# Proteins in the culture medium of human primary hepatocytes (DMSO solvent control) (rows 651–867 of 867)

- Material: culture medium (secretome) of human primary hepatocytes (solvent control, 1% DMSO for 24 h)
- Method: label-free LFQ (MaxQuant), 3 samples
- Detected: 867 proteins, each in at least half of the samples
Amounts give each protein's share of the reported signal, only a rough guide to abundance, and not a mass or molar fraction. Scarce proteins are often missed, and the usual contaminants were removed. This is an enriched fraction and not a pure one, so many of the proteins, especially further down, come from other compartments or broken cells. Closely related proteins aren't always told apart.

| rank | gene name | protein name | share (ppm) | usual location |
| --- | --- | --- | --- | --- |
| 651 | PPA2 | Inorganic pyrophosphatase 2, mitochondrial | 100 | mitochondrion |
| 652 | DDB1 | DNA damage-binding protein 1 | 100 | cytoplasm and nucleus |
| 653 | ERP44 | Endoplasmic reticulum resident protein 44 | 100 | endoplasmic reticulum |
| 654 | GGACT | Gamma-glutamylaminecyclotransferase | 100 |  |
| 655 | ANP32B | Acidic leucine-rich nuclear phosphoprotein 32 family member B | 100 | nucleus and cytoplasm |
| 656 | SRSF1 | Serine/arginine-rich splicing factor 1 | 100 | cytoplasm and nucleus |
| 657 | SUB1 | Activated RNA polymerase II transcriptional coactivator p15 | 100 | nucleus |
| 658 | PDZK1/PDZK1P1 | Na(+)/H(+) exchange regulatory cofactor NHE-RF3 | 100 | membrane and cell membrane |
| 659 | PFKL | ATP-dependent 6-phosphofructokinase, liver type | 100 | cytoplasm |
| 660 | ETHE1 | Persulfide dioxygenase ETHE1, mitochondrial | 100 | cytoplasm and nucleus |
| 661 | PHB1 | Prohibitin 1 | 100 | mitochondrion and nucleus |
| 662 | CTNNB1 | Catenin beta-1 | 100 | cytoplasm and nucleus |
| 663 | CLTA | Clathrin light chain A | 100 | cytoplasmic vesicle membrane and membrane |
| 664 | C6 | Complement component C6 | 100 | secreted and target cell membrane |
| 665 | EIF2S3/EIF2S3B | Eukaryotic translation initiation factor 2 subunit 3 | 100 | cytoplasm and cytosol |
| 666 | PYGB | Glycogen phosphorylase, brain form | 100 |  |
| 667 | ACSS2 | Acetyl-coenzyme A synthetase, cytoplasmic | 100 | cytoplasm and cytosol |
| 668 | CAND1 | Cullin-associated NEDD8-dissociated protein 1 | 100 | cytoplasm and nucleus |
| 669 | SPON2 | Spondin-2 | 100 | secreted and extracellular space |
| 670 | COX4I1 | Cytochrome c oxidase subunit 4 isoform 1, mitochondrial | 99 | mitochondrion |
| 671 | MTDH | Protein LYRIC | 99 | endoplasmic reticulum and nucleus |
| 672 | MTARC2 | Mitochondrial amidoxime reducing component 2 | 98 | mitochondrion and peroxisome |
| 673 | SDHB | Succinate dehydrogenase [ubiquinone] iron-sulfur subunit, mitochondrial | 98 | mitochondrion |
| 674 | AIMP1 | Aminoacyl tRNA synthase complex-interacting multifunctional protein 1 | 98 | nucleus and cytoplasm |
| 675 | ATP5F1C | ATP synthase F(1) complex subunit gamma, mitochondrial | 98 | mitochondrion |
| 676 | CYB5R3 | NADH-cytochrome b5 reductase 3 | 98 | endoplasmic reticulum and mitochondrion |
| 677 | VCL | Vinculin | 98 | cell membrane and cell junction |
| 678 | CANX | Calnexin | 97 | endoplasmic reticulum and mitochondrion |
| 679 | MTPN | Myotrophin | 97 | cytoplasm and nucleus |
| 680 | TUBB/TUBB3 | Tubulin beta chain | 96 | cytoplasm and cytoskeleton |
| 681 | DLD | Dihydrolipoyl dehydrogenase, mitochondrial | 96 | mitochondrion and nucleus |
| 682 | DAG1 | Dystroglycan 1 | 96 | secreted and extracellular space |
| 683 | NAPA | Alpha-soluble NSF attachment protein | 95 | cell membrane |
| 684 | RPL23A | Large ribosomal subunit protein uL23 | 95 | cytoplasm and nucleus |
| 685 | ACOX2 | Peroxisomal acyl-coenzyme A oxidase 2 | 94 | peroxisome |
| 686 | MAOA | Amine oxidase [flavin-containing] A | 94 | mitochondrion |
| 687 | LMNB1 | Lamin-B1 | 94 | nucleus |
| 688 | PHB2 | Prohibitin-2 | 94 | mitochondrion and cytoplasm |
| 689 | AK4 | Adenylate kinase 4, mitochondrial | 94 | mitochondrion |
| 690 | TPP1 | Tripeptidyl-peptidase 1 | 93 | lysosome and melanosome |
| 691 | DSTN | Destrin | 93 |  |
| 692 | DHRS4 | Dehydrogenase/reductase SDR family member 4 | 93 | peroxisome and nucleus |
| 693 | ATP1A1/ATP1A3/ATP1A2 | Sodium/potassium-transporting ATPase subunit alpha-1 | 92 | cell membrane and basolateral cell membrane |
| 694 | RPS6 | Small ribosomal subunit protein eS6 | 91 | cytoplasm and nucleus |
| 695 | SRSF7 | Serine/arginine-rich splicing factor 7 | 91 | nucleus and cytoplasm |
| 696 | APOL1 | Apolipoprotein L1 | 90 | secreted |
| 697 | PSMB9 | Proteasome subunit beta type-9 | 90 | cytoplasm and nucleus |
| 698 | ACSL5 | Long-chain-fatty-acid--CoA ligase 5 | 90 | mitochondrion and endoplasmic reticulum |
| 699 | UQCRC1 | Cytochrome b-c1 complex subunit 1, mitochondrial | 90 | mitochondrion |
| 700 | IGFALS | Insulin-like growth factor-binding protein complex acid labile subunit | 90 | secreted and extracellular space |
| 701 | ECHDC3 | Enoyl-CoA hydratase domain-containing protein 3, mitochondrial | 89 | mitochondrion |
| 702 | HPRT1 | Hypoxanthine-guanine phosphoribosyltransferase | 89 | cytoplasm |
| 703 | APP | Amyloid-beta precursor protein | 89 | cell membrane and membrane |
| 704 | POR | NADPH--cytochrome P450 reductase | 89 | endoplasmic reticulum |
| 705 | F11R | Junctional adhesion molecule A | 88 | cell junction and tight junction |
| 706 | CYP4A11/CYP4A22 | Cytochrome P450 4A11 | 88 | endoplasmic reticulum and microsome membrane |
| 707 | PLEC | Plectin | 88 | cytoplasm and cytoskeleton |
| 708 | AP2A2 | AP-2 complex subunit alpha-2 | 87 | cell membrane and membrane |
| 709 | HSDL2 | Hydroxysteroid dehydrogenase-like protein 2 | 87 | peroxisome and mitochondrion |
| 710 | AARS1 | Alanine--tRNA ligase, cytoplasmic | 87 | cytoplasm and nucleus |
| 711 | AFMID | Kynurenine formamidase | 87 | cytoplasm and cytosol |
| 712 | CARHSP1 | Calcium-regulated heat-stable protein 1 | 87 | cytoplasm and p-body |
| 713 | VAPB | Vesicle-associated membrane protein-associated protein B/C | 86 | endoplasmic reticulum |
| 714 | BSG | Basigin | 86 | melanosome and cell membrane |
| 715 | SERPINA10 | Protein Z-dependent protease inhibitor | 86 | secreted |
| 716 | ANXA4 | Annexin A4 | 84 | zymogen granule membrane |
| 717 | HNRNPF | Heterogeneous nuclear ribonucleoprotein F | 84 | nucleus and nucleoplasm |
| 718 | RPL15 | Large ribosomal subunit protein eL15 | 84 | cytoplasm |
| 719 | SPRYD4 | SPRY domain-containing protein 4 | 83 |  |
| 720 | GPX4 | Phospholipid hydroperoxide glutathione peroxidase GPX4 | 83 | mitochondrion and cytoplasm |
| 721 | MCCC2 | Methylcrotonoyl-CoA carboxylase beta chain, mitochondrial | 83 | mitochondrion |
| 722 | UQCRC2 | Cytochrome b-c1 complex subunit 2, mitochondrial | 82 | mitochondrion |
| 723 | PSMD2 | 26S proteasome non-ATPase regulatory subunit 2 | 82 |  |
| 724 | DUSP3 | Dual specificity protein phosphatase 3 | 82 | nucleus and cytoplasm |
| 725 | COPE | Coatomer subunit epsilon | 82 | cytoplasm and Golgi |
| 726 | TPD52 | Tumor protein D52 | 81 |  |
| 727 | UBE2L3 | Ubiquitin-conjugating enzyme E2 L3 | 81 | nucleus and cytoplasm |
| 728 | RBMX/RBMXL1 | RNA-binding motif protein, X chromosome | 81 | nucleus |
| 729 | ACTR1A/ACTR1B | Alpha-centractin | 81 | cytoplasm and cytoskeleton |
| 730 | SEC31A | Protein transport protein Sec31A | 81 | cytoplasm and cytoplasmic vesicle |
| 731 | FMO5 | Flavin-containing monooxygenase 5 | 80 | microsome membrane and endoplasmic reticulum |
| 732 | TAT | Tyrosine aminotransferase | 80 |  |
| 733 | RPL38 | Large ribosomal subunit protein eL38 | 80 | cytoplasm |
| 734 | STARD10 | START domain-containing protein 10 | 79 | cell projection and cilium |
| 735 | RPS9 | Small ribosomal subunit protein uS4 | 79 | cytoplasm and nucleus |
| 736 | SRSF2/SRSF8 | Serine/arginine-rich splicing factor 2 | 79 | nucleus and nucleoplasm |
| 737 | SLC39A14 | Metal cation symporter ZIP14 | 78 | cell membrane and apical cell membrane |
| 738 | ETFDH | Electron transfer flavoprotein-ubiquinone oxidoreductase, mitochondrial | 78 | mitochondrion |
| 739 | AASS | Alpha-aminoadipic semialdehyde synthase, mitochondrial | 78 | mitochondrion |
| 740 | SLC27A2 | Long-chain fatty acid transport protein 2 | 77 | endoplasmic reticulum and peroxisome |
| 741 | TMT1B | Thiol S-methyltransferase TMT1B | 76 | endoplasmic reticulum and lipid droplet |
| 742 | PCCB | Propionyl-CoA carboxylase beta chain, mitochondrial | 76 | mitochondrion |
| 743 | FGGY | FGGY carbohydrate kinase domain-containing protein | 76 |  |
| 744 | XRCC5 | X-ray repair cross-complementing protein 5 | 76 | nucleus and nucleolus |
| 745 | DLST | Dihydrolipoyllysine-residue succinyltransferase component of 2-oxoglutarate dehydrogenase complex, mitochondrial | 76 | mitochondrion and nucleus |
| 746 | CLIC4 | Chloride intracellular channel protein 4 | 76 | cytoplasm and cytoskeleton |
| 747 | PRDX4 | Peroxiredoxin-4 | 75 | cytoplasm and endoplasmic reticulum |
| 748 | HSD17B12 | Very-long-chain 3-oxoacyl-CoA reductase | 75 | endoplasmic reticulum |
| 749 | DHRS1 | Dehydrogenase/reductase SDR family member 1 | 75 | endoplasmic reticulum |
| 750 | ILF2 | Interleukin enhancer-binding factor 2 | 75 | nucleus and nucleolus |
| 751 | PTPA | Serine/threonine-protein phosphatase 2A activator | 74 | cytoplasm and nucleus |
| 752 | SERPINA11 | Serpin A11 | 73 | secreted |
| 753 | GFUS | GDP-L-fucose synthase | 73 |  |
| 754 | RPL32 | Large ribosomal subunit protein eL32 | 72 | cytoplasm |
| 755 | LYPLA1 | Acyl-protein thioesterase 1 | 72 | cytoplasm and cell membrane |
| 756 | SYNCRIP | Heterogeneous nuclear ribonucleoprotein Q | 71 | cytoplasm and microsome |
| 757 | TLN1 | Talin-1 | 71 | cell projection and ruffle membrane |
| 758 | MTCH2 | Mitochondrial carrier homolog 2 | 71 | mitochondrion |
| 759 | TRAP1 | Heat shock protein 75 kDa, mitochondrial | 71 | mitochondrion |
| 760 | EIF1AX/EIF1AY | Eukaryotic translation initiation factor 1A, X-chromosomal | 71 | cytoplasm |
| 761 | DBT | Lipoamide acyltransferase component of branched-chain alpha-keto acid dehydrogenase complex, mitochondrial | 70 | mitochondrion |
| 762 | HSPA4 | Heat shock 70 kDa protein 4 | 69 | cytoplasm |
| 763 | UGT1A3 | UDP-glucuronosyltransferase 1A3 | 69 | endoplasmic reticulum |
| 764 | RPL29 | Large ribosomal subunit protein eL29 | 69 | cytoplasm |
| 765 | NME1 | Nucleoside diphosphate kinase A | 69 | cytoplasm and nucleus |
| 766 | SLC25A13 | Electrogenic aspartate/glutamate antiporter SLC25A13, mitochondrial | 68 | mitochondrion |
| 767 | CRYM | Ketimine reductase mu-crystallin | 68 | cytoplasm |
| 768 | GPX1 | Glutathione peroxidase 1 | 67 | cytoplasm and mitochondrion |
| 769 | RPL27A | Large ribosomal subunit protein uL15 | 67 | cytoplasm |
| 770 | CYP2A6/CYP2A7/CYP2A13 | Cytochrome P450 2A6 | 67 | endoplasmic reticulum and microsome membrane |
| 771 | UCHL3 | Ubiquitin carboxyl-terminal hydrolase isozyme L3 | 67 | cytoplasm |
| 772 | RPL19 | Large ribosomal subunit protein eL19 | 67 | cytoplasm |
| 773 | UFC1 | Ubiquitin-fold modifier-conjugating enzyme 1 | 67 |  |
| 774 | HSD17B13 | 17-beta-hydroxysteroid dehydrogenase 13 | 67 | lipid droplet and endoplasmic reticulum |
| 775 | ATP5PD | ATP synthase peripheral stalk subunit d, mitochondrial | 66 | mitochondrion |
| 776 | TMEM205 | Transmembrane protein 205 | 66 | membrane |
| 777 | ATIC | Bifunctional purine biosynthesis protein ATIC | 65 | cytoplasm and cytosol |
| 778 | TMPO | Lamina-associated polypeptide 2, isoforms beta/gamma | 65 | nucleus and cytoplasm |
| 779 | CAPN1 | Calpain-1 catalytic subunit | 65 | cytoplasm and cell membrane |
| 780 | PCTP | Phosphatidylcholine transfer protein | 65 | cytoplasm |
| 781 | RPL9 | Large ribosomal subunit protein uL6 | 65 | cytoplasm |
| 782 | PRKAR2A | cAMP-dependent protein kinase type II-alpha regulatory subunit | 64 | cytoplasm and cell membrane |
| 783 | ABHD10 | Palmitoyl-protein thioesterase ABHD10, mitochondrial | 63 | mitochondrion |
| 784 | XRCC6 | X-ray repair cross-complementing protein 6 | 63 | nucleus and chromosome |
| 785 | IDI1 | Isopentenyl-diphosphate Delta-isomerase 1 | 63 | peroxisome |
| 786 | MT-CO2 | Cytochrome c oxidase subunit 2 | 63 | mitochondrion |
| 787 | SHPK | Sedoheptulokinase | 63 | cytoplasm |
| 788 | CYP1A2 | Cytochrome P450 1A2 | 59 | endoplasmic reticulum and microsome membrane |
| 789 | PRPSAP1 | Phosphoribosyl pyrophosphate synthase-associated protein 1 | 59 |  |
| 790 | RPS15A | Small ribosomal subunit protein uS8 | 59 | cytoplasm and nucleus |
| 791 | HYOU1 | Hypoxia up-regulated protein 1 | 59 | endoplasmic reticulum |
| 792 | TUFM | Elongation factor Tu, mitochondrial | 59 | mitochondrion |
| 793 | VAT1 | Synaptic vesicle membrane protein VAT-1 homolog | 58 | cytoplasm and mitochondrion |
| 794 | RPS25 | Small ribosomal subunit protein eS25 | 58 | cytoplasm |
| 795 | MAT2B | Methionine adenosyltransferase 2 subunit beta | 58 |  |
| 796 | EPRS1 | Bifunctional glutamate/proline--tRNA ligase | 57 | cytoplasm and cytosol |
| 797 | COPZ1 | Coatomer subunit zeta-1 | 57 | cytoplasm and Golgi |
| 798 | HNRNPM | Heterogeneous nuclear ribonucleoprotein M | 57 | nucleus and nucleolus |
| 799 | CYC1 | Cytochrome c1, heme protein, mitochondrial | 56 | mitochondrion |
| 800 | CSTB | Cystatin-B | 56 | cytoplasm and nucleus |
| 801 | PSMC6 | 26S proteasome regulatory subunit 10B | 56 | cytoplasm and nucleus |
| 802 | SAR1B | Small COPII coat GTPase SAR1B | 55 | endoplasmic reticulum and Golgi |
| 803 | SLC25A1 | Tricarboxylate transport protein, mitochondrial | 55 | mitochondrion |
| 804 | TOMM70 | Mitochondrial import receptor subunit TOM70 | 54 | mitochondrion |
| 805 | PSMD6 | 26S proteasome non-ATPase regulatory subunit 6 | 54 |  |
| 806 | HDHD3 | Haloacid dehalogenase-like hydrolase domain-containing protein 3 | 52 |  |
| 807 | CCS | Copper chaperone for superoxide dismutase | 52 | cytoplasm |
| 808 | CHI3L1 | Chitinase-3-like protein 1 | 51 | secreted and extracellular space |
| 809 | RPL36 | Large ribosomal subunit protein eL36 | 51 | cytoplasm and cytosol |
| 810 | UQCRH | Cytochrome b-c1 complex subunit 6, mitochondrial | 51 | mitochondrion |
| 811 | PRKAR1A | cAMP-dependent protein kinase type I-alpha regulatory subunit | 50 | cell membrane |
| 812 | TMED10 | Transmembrane emp24 domain-containing protein 10 | 50 | endoplasmic reticulum and Golgi |
| 813 | SLC25A10 | Mitochondrial dicarboxylate carrier | 50 | mitochondrion |
| 814 | ACAD11 | Acyl-CoA dehydrogenase family member 11 | 50 | peroxisome and mitochondrion |
| 815 | ANGPTL3 | Angiopoietin-related protein 3 | 50 | secreted and cell projection |
| 816 | NDUFA5 | NADH dehydrogenase [ubiquinone] 1 alpha subcomplex subunit 5 | 49 | mitochondrion |
| 817 | GMPR2 | GMP reductase 2 | 49 |  |
| 818 | ACP1 | Low molecular weight phosphotyrosine protein phosphatase | 49 | cytoplasm |
| 819 | CYP2D6/CYP2D7 | Cytochrome P450 2D6 | 49 | endoplasmic reticulum and microsome membrane |
| 820 | SFXN1 | Sideroflexin-1 | 49 | mitochondrion |
| 821 | DECR2 | Peroxisomal 2,4-dienoyl-CoA reductase [(3E)-enoyl-CoA-producing] | 48 | peroxisome |
| 822 | RARS1 | Arginine--tRNA ligase, cytoplasmic | 48 | cytoplasm and cytosol |
| 823 | CALD1 | Caldesmon | 47 | cytoplasm and cytoskeleton |
| 824 | KLKB1 | Plasma kallikrein | 47 | secreted |
| 825 | HNRNPU | Heterogeneous nuclear ribonucleoprotein U | 46 | nucleus and chromosome |
| 826 | AADAC | Arylacetamide deacetylase | 46 | endoplasmic reticulum and microsome membrane |
| 827 | ABCD3 | ATP-binding cassette sub-family D member 3 | 46 | peroxisome |
| 828 | MTAP | S-methyl-5'-thioadenosine phosphorylase | 45 | cytoplasm and nucleus |
| 829 | RAC1/RAC2/RAC3/… | Ras-related C3 botulinum toxin substrate 1 | 45 | cell membrane and melanosome |
| 830 | PON3 | Serum paraoxonase/lactonase 3 | 45 | secreted and extracellular space |
| 831 | SNRPD3 | Small nuclear ribonucleoprotein Sm D3 | 44 | cytoplasm and cytosol |
| 832 | LONP1 | Lon protease homolog, mitochondrial | 43 | mitochondrion |
| 833 | ADHFE1 | Hydroxyacid-oxoacid transhydrogenase, mitochondrial | 42 | mitochondrion |
| 834 | ALCAM | CD166 antigen | 42 | cell membrane and cell projection |
| 835 | GSS | Glutathione synthetase | 41 |  |
| 836 | PTGR2 | Prostaglandin reductase 2 | 40 | cytoplasm |
| 837 | VDAC2 | Non-selective voltage-gated ion channel VDAC2 | 40 | mitochondrion and membrane |
| 838 | GRPEL1 | GrpE protein homolog 1, mitochondrial | 39 | mitochondrion |
| 839 | LMAN2 | Vesicular integral-membrane protein VIP36 | 39 | endoplasmic reticulum and Golgi |
| 840 | PSMD1 | 26S proteasome non-ATPase regulatory subunit 1 | 39 |  |
| 841 | GNB1/GNB2 | Guanine nucleotide-binding protein G(I)/G(S)/G(T) subunit beta-1 | 39 |  |
| 842 | GYS2 | Glycogen [starch] synthase, liver | 39 |  |
| 843 | GMPPB | Mannose-1-phosphate guanylyltransferase catalytic subunit beta | 39 | cytoplasm |
| 844 | HDHD2 | Haloacid dehalogenase-like hydrolase domain-containing protein 2 | 39 |  |
| 845 | NACA | Nascent polypeptide-associated complex subunit alpha, muscle-specific form | 38 | cytoplasm and nucleus |
| 846 | DAO | D-amino-acid oxidase | 38 | peroxisome and cytoplasm |
| 847 | HPGD | 15-hydroxyprostaglandin dehydrogenase [NAD(+)] | 38 | cytoplasm |
| 848 | RAB2A | Ras-related protein Rab-2A | 38 | endoplasmic reticulum and melanosome |
| 849 | IARS2 | Isoleucine--tRNA ligase, mitochondrial | 36 | mitochondrion |
| 850 | AMACR | Alpha-methylacyl-CoA racemase | 36 | peroxisome and mitochondrion |
| 851 | H2AX | Histone H2AX | 36 | nucleus and chromosome |
| 852 | MCCC1 | Methylcrotonoyl-CoA carboxylase subunit alpha, mitochondrial | 36 | mitochondrion |
| 853 | PSMC2 | 26S proteasome regulatory subunit 7 | 36 | cytoplasm |
| 854 | EIF2S1 | Eukaryotic translation initiation factor 2 subunit 1 | 36 | cytoplasm and stress granule |
| 855 | NPEPPS | Puromycin-sensitive aminopeptidase | 36 | cytoplasm and cytosol |
| 856 | FIS1 | Mitochondrial fission 1 protein | 36 | mitochondrion and peroxisome |
| 857 | GLYCTK | Glycerate kinase | 35 | cytoplasm and mitochondrion |
| 858 | PSMD4 | 26S proteasome non-ATPase regulatory subunit 4 | 34 |  |
| 859 | CPT2 | Carnitine O-palmitoyltransferase 2, mitochondrial | 34 | mitochondrion |
| 860 | ERLIN2/ERLIN1 | Erlin-2 | 33 | endoplasmic reticulum |
| 861 | PCYOX1 | Prenylcysteine oxidase 1 | 33 | lysosome |
| 862 | TTN | Titin | 32 | cytoplasm and nucleus |
| 863 | USO1 | General vesicular transport factor p115 | 32 | cytoplasm and cytosol |
| 864 | CRAT | Carnitine O-acetyltransferase | 30 | endoplasmic reticulum and peroxisome |
| 865 | CMAS | N-acylneuraminate cytidylyltransferase | 29 | nucleus |
| 866 | AP2A1 | AP-2 complex subunit alpha-1 | 28 | cell membrane and membrane |
| 867 | CNPY2 | Protein canopy homolog 2 | 26 | endoplasmic reticulum |